Rab4a Ras-related protein Rab-4 in Mesocricetus auratus

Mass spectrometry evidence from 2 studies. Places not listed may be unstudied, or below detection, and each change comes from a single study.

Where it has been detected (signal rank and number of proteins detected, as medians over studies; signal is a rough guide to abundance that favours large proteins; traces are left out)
- inferior colliculus  no. 360 of 5000 (1 study)
- BHK-21 cells  no. 3600 of 7000 (1 study)

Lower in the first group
- hamster BHK-21 fibroblast cells | 4 °C cold exposure vs 37 °C | 1.3-fold (n=4)